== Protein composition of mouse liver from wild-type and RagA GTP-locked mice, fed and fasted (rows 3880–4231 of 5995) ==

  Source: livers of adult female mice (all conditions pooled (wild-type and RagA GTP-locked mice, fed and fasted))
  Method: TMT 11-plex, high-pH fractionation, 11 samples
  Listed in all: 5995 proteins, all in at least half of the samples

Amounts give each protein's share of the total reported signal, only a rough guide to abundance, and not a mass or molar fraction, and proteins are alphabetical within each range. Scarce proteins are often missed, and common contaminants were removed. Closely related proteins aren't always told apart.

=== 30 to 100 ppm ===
  Aaas – Aladin
  Aamdc – Mth938 domain-containing protein
  Abhd15 – Protein ABHD15
  Acnat2 – Acyl-coenzyme A amino acid N-acyltransferase 2
  Aga – N(4)-(beta-N-acetylglucosaminyl)-L-asparaginase
  Agmo – Alkylglycerol monooxygenase
  Aldh1a2 – Retinal dehydrogenase 2
  Alg9 – Alpha-1,2-mannosyltransferase ALG9
  Ankib1 – Ankyrin repeat and IBR domain-containing protein 1
  Apoa2 – Apolipoprotein A-II
  Apoh – Beta-2-glycoprotein 1
  Arap1 – Arf-GAP with Rho-GAP domain, ANK repeat and PH domain-containing protein 1
  Arhgap18 – Rho GTPase-activating protein 18
  Arhgap29 – Rho GTPase-activating protein 29
  Arpp19 – cAMP-regulated phosphoprotein 19
  Asah2 – Neutral ceramidase
  Atp2c1 – Calcium-transporting ATPase type 2C member 1
  Atp6ap1 – V-type proton ATPase subunit S1
  Bcap29 – B-cell receptor-associated protein 29
  Bcar3 – Breast cancer anti-estrogen resistance protein 3 homolog
  Bccip – BRCA2 and CDKN1A-interacting protein
  Bcl2l1 – Bcl-2-like protein 1
  Bdh2 – Dehydrogenase/reductase SDR family member 6
  Bles03 – UPF0696 protein C11orf68 homolog
  Bloc1s2 – Biogenesis of lysosome-related organelles complex 1 subunit 2
  Bnip3 – BCL2/adenovirus E1B 19 kDa protein-interacting protein 3
  Borcs6 – BLOC-1-related complex subunit 6
  Brd3 – Bromodomain-containing protein 3
  Bst2 – Bone marrow stromal antigen 2
  C1galt1c1 – C1GALT1-specific chaperone 1
  C1rl – Complement C1r subcomponent-like protein
  C8a – Complement component C8 alpha chain
  C8b – Complement component C8 beta chain
  C8g – Complement component C8 gamma chain
  Cav1 – Caveolin-1
  Cbfb – Core-binding factor subunit beta
  Cd163 – Scavenger receptor cysteine-rich type 1 protein M130
  Cd2bp2 – CD2 antigen cytoplasmic tail-binding protein 2
  Cdadc1 – Cytidine and dCMP deaminase domain-containing protein 1
  Cdk18 – Cyclin-dependent kinase 18
  Cdk2/Cdk3 – Cyclin-dependent kinase 2
  Cdk6 – Cyclin-dependent kinase 6
  Cebpz – CCAAT/enhancer-binding protein zeta
  Cela2a – Chymotrypsin-like elastase family member 2A
  Chchd6 – MICOS complex subunit Mic25
  Chd7 – Chromodomain-helicase-DNA-binding protein 7
  Chka – Choline kinase alpha
  Chmp7 – Charged multivesicular body protein 7
  Cideb – Lipid transferase CIDEB
  Clasp2 – CLIP-associating protein 2
  Clec2d – C-type lectin domain family 2 member D
  Cln5 – Bis(monoacylglycero)phosphate synthase CLN5
  Cnrip1 – CB1 cannabinoid receptor-interacting protein 1
  Comtd1 – Catechol O-methyltransferase domain-containing protein 1
  Cox7a2 – Cytochrome c oxidase subunit 7A2, mitochondrial
  Cox7a2l – Cytochrome c oxidase subunit 7A2-like, mitochondrial
  Cpsf3 – Cleavage and polyadenylation specificity factor subunit 3
  Crip2 – Cysteine-rich protein 2
  Ctps1 – CTP synthase 1
  Ctrb1 – Chymotrypsinogen B
  Dad1 – Dolichyl-diphosphooligosaccharide--protein glycosyltransferase subunit DAD1
  Dapk2 – Death-associated protein kinase 2
  Dcaf7 – DDB1- and CUL4-associated factor 7
  Dio1 – Type I iodothyronine deiodinase
  Dis3l – DIS3-like exonuclease 1
  Dnajc5 – DnaJ homolog subfamily C member 5
  Dnajc9 – DnaJ homolog subfamily C member 9
  Dnm3 – Dynamin-3
  Dnmt1 – DNA (cytosine-5)-methyltransferase 1
  Dock2 – Dedicator of cytokinesis protein 2
  Dock9 – Dedicator of cytokinesis protein 9
  Dpysl3 – Dihydropyrimidinase-related protein 3
  Dtd1 – D-aminoacyl-tRNA deacylase 1
  Dusp23 – Dual specificity protein phosphatase 23
  Efnb1 – Ephrin-B1
  Eif1ax – Eukaryotic translation initiation factor 1A, X-chromosomal
  Ell – RNA polymerase II elongation factor ELL
  Elmo2 – Engulfment and cell motility protein 2
  Elp2 – Elongator complex protein 2
  Epdr1 – Mammalian ependymin-related protein 1
  Epn3 – Epsin-3
  Ercc2 – General transcription and DNA repair factor IIH helicase subunit XPD
  Esf1 – ESF1 homolog
  Evi5 – Ecotropic viral integration site 5 protein
  Exoc6 – Exocyst complex component 6
  Exog – Nuclease EXOG, mitochondrial
  Exosc7 – Exosome complex exonuclease RRP42
  Exosc9 – Exosome complex component RRP45
  F10 – Coagulation factor X
  F13b – Coagulation factor XIII B chain
  Fads6 – Fatty acid desaturase 6
  Fam210b – Protein FAM210B, mitochondrial
  Fam3a – Protein FAM3A
  Fbxo21 – F-box only protein 21
  Fgfr1op2 – FGFR1 oncogene partner 2 homolog
  Flt4 – Vascular endothelial growth factor receptor 3
  Fmnl2 – Formin-like protein 2
  Fto – Alpha-ketoglutarate-dependent dioxygenase FTO
  Fyb1 – FYN-binding protein 1
  Gabpa – GA-binding protein alpha chain
  Galc – Galactocerebrosidase
  Ganab – Neutral alpha-glucosidase AB
  Get4 – Golgi to ER traffic protein 4 homolog
  Gfap – Glial fibrillary acidic protein
  Gfer – FAD-linked sulfhydryl oxidase ALR
  Gimd1 – GTPase IMAP family member GIMD1
  Glyr1 – Cytokine-like nuclear factor N-PAC
  Golga1 – Golgin subfamily A member 1
  Gosr2 – Golgi SNAP receptor complex member 2
  Gpaa1 – GPI-anchor transamidase component GPAA1
  Grsf1 – G-rich sequence factor 1
  H2-Ab1 – H-2 class II histocompatibility antigen, A beta chain
  H2bu2/H2bc26/H2bc21 – H2B.U histone 2
  H3-3a/H3-5 – Histone H3.3
  Hdgfl2 – Hepatoma-derived growth factor-related protein 2
  Homer2 – Homer protein homolog 2
  Hsd3b2 – 3 beta-hydroxysteroid dehydrogenase/Delta 5-->4-isomerase type 2
  Ibtk – Inhibitor of Bruton tyrosine kinase
  Ifitm3 – Interferon-induced transmembrane protein 3
  Igfbp7 – Insulin-like growth factor-binding protein 7
  Ikbkb – Inhibitor of nuclear factor kappa-B kinase subunit beta
  Il1rap – Interleukin-1 receptor accessory protein
  Impa2 – Inositol monophosphatase 2
  Inppl1 – Phosphatidylinositol 3,4,5-trisphosphate 5-phosphatase 2
  Irs2 – Insulin receptor substrate 2
  Isyna1 – Inositol-3-phosphate synthase 1
  Itga9 – Integrin alpha-9
  Kctd21 – BTB/POZ domain-containing protein KCTD21
  Kif13a – Kinesin-like protein KIF13A
  Letmd1 – LETM1 domain-containing protein 1
  Lin7a – Protein lin-7 homolog A
  Lipe – Hormone-sensitive lipase
  Lrrc8d – Volume-regulated anion channel subunit LRRC8D
  Lsm6 – U6 snRNA-associated Sm-like protein LSm6
  Lsp1 – Lymphocyte-specific protein 1
  Maged1 – Melanoma-associated antigen D1
  Mal2 – Protein MAL2
  Map1s – Microtubule-associated protein 1S
  Map2k6 – Dual specificity mitogen-activated protein kinase kinase 6
  Mcam – Cell surface glycoprotein MUC18
  Mcm3ap – Germinal-center associated nuclear protein
  Mcmbp – Mini-chromosome maintenance complex-binding protein
  Mepce – 7SK snRNA methylphosphate capping enzyme
  Metap1d – Methionine aminopeptidase 1D, mitochondrial
  Mgst3 – Glutathione S-transferase 3, mitochondrial
  Mical3 – [F-actin]-monooxygenase MICAL3
  Mob2 – MOB kinase activator 2
  Morf4l2 – Mortality factor 4-like protein 2
  Mpo – Myeloperoxidase
  Mrpl17 – Large ribosomal subunit protein bL17m
  Mrpl20 – Large ribosomal subunit protein bL20m
  Mrpl30 – Large ribosomal subunit protein uL30m
  Mrps11 – Small ribosomal subunit protein uS11m
  Mrps21 – Small ribosomal subunit protein bS21m
  Mrps25 – Small ribosomal subunit protein mS25
  Mrps6 – Small ribosomal subunit protein bS6m
  Mrto4 – mRNA turnover protein 4 homolog
  Msh2 – DNA mismatch repair protein Msh2
  Msmo1 – Methylsterol monooxygenase 1
  Mtco1 – Cytochrome c oxidase subunit 1
  Mthfd1l – Monofunctional C1-tetrahydrofolate synthase, mitochondrial
  Mtmr6 – Phosphatidylinositol-3,5-bisphosphate 3-phosphatase MTMR6
  Mtnd4 – NADH-ubiquinone oxidoreductase chain 4
  Mtr – Methionine synthase
  Myadm – Myeloid-associated differentiation marker
  Myo7a – Unconventional myosin-VIIa
  Nagpa – N-acetylglucosamine-1-phosphodiester alpha-N-acetylglucosaminidase
  Ncbp2 – Nuclear cap-binding protein subunit 2
  Ncoa2 – Nuclear receptor coactivator 2
  Ndufaf6 – NADH dehydrogenase (ubiquinone) complex I, assembly factor 6
  Niban2 – Protein Niban 2
  Nop14 – Nucleolar protein 14
  Nptn – Neuroplastin
  Nucb2 – Nucleobindin-2
  Nudt8 – Mitochondrial coenzyme A diphosphatase NUDT8
  Numbl – Numb-like protein
  Nup37 – Nucleoporin Nup37
  Oasl1 – 2'-5'-oligoadenylate synthase-like protein 1
  Ogn – Mimecan
  Otud7b – OTU domain-containing protein 7B
  P01631 – Ig kappa chain V-II region 26-10
  P4ha1 – Prolyl 4-hydroxylase subunit alpha-1
  Pacs1 – Phosphofurin acidic cluster sorting protein 1
  Pak1ip1 – p21-activated protein kinase-interacting protein 1
  Pald1 – Paladin
  Pank4 – 4'-phosphopantetheine phosphatase
  Paox – Peroxisomal N(1)-acetyl-spermine/spermidine oxidase
  Pard6b – Partitioning defective 6 homolog beta
  Pars2 – Probable proline--tRNA ligase, mitochondrial
  Pdcd10 – Programmed cell death protein 10
  Pde6d – Retinal rod rhodopsin-sensitive cGMP 3',5'-cyclic phosphodiesterase subunit delta
  Pdzd11 – PDZ domain-containing protein 11
  Peak1 – Inactive tyrosine-protein kinase PEAK1
  Pex7 – Peroxisomal targeting signal 2 receptor
  Pgm5 – Phosphoglucomutase-like protein 5
  Pigu – GPI-anchor transamidase component PIGU
  Pikfyve – 1-phosphatidylinositol 3-phosphate 5-kinase
  Pkm – Pyruvate kinase PKM
  Plekhf1 – Pleckstrin homology domain-containing family F member 1
  Plod3 – Multifunctional procollagen lysine hydroxylase and glycosyltransferase LH3
  Plxnb1 – Plexin-B1
  Polb – DNA polymerase beta
  Polr2e – DNA-directed RNA polymerases I, II, and III subunit RPABC1
  Polr2g – DNA-directed RNA polymerase II subunit RPB7
  Ppp1r2 – Protein phosphatase inhibitor 2
  Ppp4c – Serine/threonine-protein phosphatase 4 catalytic subunit
  Prg4 – Proteoglycan 4
  Prkcd – Protein kinase C delta type
  Proc – Vitamin K-dependent protein C
  Prorp – Mitochondrial ribonuclease P catalytic subunit
  Prps1 – Ribose-phosphate pyrophosphokinase 1
  Prxl2b – Prostamide/prostaglandin F synthase
  Psmf1 – Proteasome inhibitor PI31 subunit
  Psmg2 – Proteasome assembly chaperone 2
  Pus1 – Pseudouridylate synthase 1 homolog
  Pusl1 – tRNA pseudouridine synthase-like 1
  Q91WD4 – UPF0415 protein C7orf25 homolog
  Q9D9H8 – Mitochondrial protein C2orf69 homolog
  Rab13 – Ras-related protein Rab-13
  Rab22a – Ras-related protein Rab-22A
  Rab29 – Ras-related protein Rab-7L1
  Rab3a – Ras-related protein Rab-3A
  Rab4b – Ras-related protein Rab-4B
  Ralb – Ras-related protein Ral-B
  Ralbp1 – RalA-binding protein 1
  Ralgapb – Ral GTPase-activating protein subunit beta
  Ranbp9 – Ran-binding protein 9
  Rassf6 – Ras association domain-containing protein 6
  Rbbp4 – Histone-binding protein RBBP4
  Rbbp7 – Histone-binding protein RBBP7
  Rbm8a – RNA-binding protein 8A
  Rbmxl1 – RNA binding motif protein, X-linked-like-1
  Rbsn – Rabenosyn-5
  Rbx1 – E3 ubiquitin-protein ligase RBX1
  Rcbtb2 – RCC1 and BTB domain-containing protein 2
  Rcc1l – RCC1-like G exchanging factor-like protein
  Rcn3 – Reticulocalbin-3
  Rfc2 – Replication factor C subunit 2
  Rfk – Riboflavin kinase
  Rhod – Rho-related GTP-binding protein RhoD
  Rhpn2 – Rhophilin-2
  Rilp – Rab-interacting lysosomal protein
  Riox1 – Ribosomal oxygenase 1
  Rnf114 – E3 ubiquitin-protein ligase RNF114
  Rpa2 – Replication protein A 32 kDa subunit
  Rpp25l – Ribonuclease P protein subunit p25-like protein
  Rps27a/Ubb/Ubc – Ubiquitin-ribosomal protein eS31 fusion protein
  Rps27l – Small ribosomal subunit protein eS27-like
  Rras2 – Ras-related protein R-Ras2
  Rsrc1 – Serine/Arginine-related protein 53
  S100a8 – Protein S100-A8
  Sap30bp – SAP30-binding protein
  Sash1 – SAM and SH3 domain-containing protein 1
  Sccpdh – Saccharopine dehydrogenase-like oxidoreductase
  Septin6 – Septin-6
  Set – Protein SET
  Sfn – 14-3-3 protein sigma
  Shroom1 – Protein Shroom1
  Sigirr – Single Ig IL-1-related receptor
  Sigmar1 – Sigma non-opioid intracellular receptor 1
  Sik3 – Serine/threonine-protein kinase SIK3
  Slc25a16 – Solute carrier family 25 member 16
  Slc25a51 – Mitochondrial nicotinamide adenine dinucleotide transporter SLC25A51
  Slc30a10 – Calcium/manganese antiporter SLC30A10
  Slc7a2 – Cationic amino acid transporter 2
  Smap – Small acidic protein
  Smarce1 – SWI/SNF-related matrix-associated actin-dependent regulator of chromatin subfamily E member 1
  Smpd1 – Sphingomyelin phosphodiesterase
  Smyd5 – Protein-lysine N-trimethyltransferase SMYD5
  Spag7 – Sperm-associated antigen 7
  Specc1 – Cytospin-B
  Sptlc2 – Serine palmitoyltransferase 2
  Stab1 – Stabilin-1
  Stard13 – StAR-related lipid transfer protein 13
  Stard7 – StAR-related lipid transfer protein 7, mitochondrial
  Steep1 – STING ER exit protein
  Stk10 – Serine/threonine-protein kinase 10
  Stk3 – Serine/threonine-protein kinase 3
  Stk38l – Serine/threonine-protein kinase 38-like
  Stx16 – Syntaxin-16
  Stx17 – Syntaxin-17
  Syk – Tyrosine-protein kinase SYK
  Tacc1 – Transforming acidic coiled-coil-containing protein 1
  Tamm41 – Phosphatidate cytidylyltransferase, mitochondrial
  Taok1 – Serine/threonine-protein kinase TAO1
  Tcea3 – Transcription elongation factor A protein 3
  Tcn2 – Transcobalamin-2
  Tgfbrap1 – Transforming growth factor-beta receptor-associated protein 1
  Thoc5 – THO complex subunit 5 homolog
  Tigar – Fructose-2,6-bisphosphatase TIGAR
  Tlcd2 – TLC domain-containing protein 2
  Tmco1 – Calcium load-activated calcium channel
  Tmem106b – Transmembrane protein 106B
  Tmem115 – Transmembrane protein 115
  Tmem147 – BOS complex subunit TMEM147
  Tmem177 – Transmembrane protein 177
  Tmem186 – Transmembrane protein 186
  Tmem263 – Transmembrane protein 263
  Tmem53 – Transmembrane protein 53
  Tom1l1 – TOM1-like protein 1
  Tomm20 – Mitochondrial import receptor subunit TOM20 homolog
  Tp53rkb – EKC/KEOPS complex subunit Tp53rkb
  Triap1 – TP53-regulated inhibitor of apoptosis 1
  Trmt112 – Multifunctional methyltransferase subunit TRM112-like protein
  Trmt2a – tRNA (uracil-5-)-methyltransferase homolog A
  Trmt6 – tRNA (adenine(58)-N(1))-methyltransferase non-catalytic subunit TRM6
  Trmu – Mitochondrial tRNA-specific 2-thiouridylase 1
  Tsc2 – Tuberin
  Tspan9 – Tetraspanin-9
  Tsr1 – Pre-rRNA-processing protein TSR1 homolog
  Txndc15 – Thioredoxin domain-containing protein 15
  Tysnd1 – Peroxisomal leader peptide-processing protease
  Uaca – Uveal autoantigen with coiled-coil domains and ankyrin repeats
  Ubap2 – Ubiquitin-associated protein 2
  Ube2g2 – Ubiquitin-conjugating enzyme E2 G2
  Ube2l6 – Ubiquitin/ISG15-conjugating enzyme E2 L6
  Ubl4a – Ubiquitin-like protein 4A
  Unc119b – Protein unc-119 homolog B
  Utp15 – U3 small nucleolar RNA-associated protein 15 homolog
  Utp6 – U3 small nucleolar RNA-associated protein 6 homolog
  Vamp4 – Vesicle-associated membrane protein 4
  Vma21 – Vacuolar ATPase assembly integral membrane protein Vma21
  Vmp1 – Vacuole membrane protein 1
  Vti1a – Vesicle transport through interaction with t-SNAREs homolog 1A
  Washc3 – WASH complex subunit 3
  Wbp4 – WW domain-binding protein 4
  Wdr13 – WD repeat-containing protein 13
  Wdr44 – WD repeat-containing protein 44
  Wdr5 – WD repeat-containing protein 5
  Wdtc1 – WD and tetratricopeptide repeats protein 1
  Xiap – E3 ubiquitin-protein ligase XIAP
  Xpc – DNA repair protein complementing XP-C cells homolog
  Xrcc1 – DNA repair protein XRCC1
  Ybx3 – Y-box-binding protein 3
  Yipf4 – Protein YIPF4
  Zbtb7b – Zinc finger and BTB domain-containing protein 7B
  Zdhhc5 – Palmitoyltransferase ZDHHC5
  Zgpat – Zinc finger CCCH-type with G patch domain-containing protein
  Znf281 – Zinc finger protein 281
  Zswim8 – Zinc finger SWIM domain-containing protein 8

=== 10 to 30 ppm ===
  C2 – Complement C2
  Fyttd1 – UAP56-interacting factor
  Hfe – Hereditary hemochromatosis protein homolog
  Lemd3 – Inner nuclear membrane protein Man1
  Mtnd1 – NADH-ubiquinone oxidoreductase chain 1
  Phaf1 – Phagosome assembly factor 1
  Rabl6 – Rab-like protein 6
  Rcsd1 – CapZ-interacting protein
  Tp53bp1 – TP53-binding protein 1
  Uqcc2 – Ubiquinol-cytochrome c reductase complex assembly factor 2
  Wdr77 – Methylosome protein WDR77
  Zranb2 – Zinc finger Ran-binding domain-containing protein 2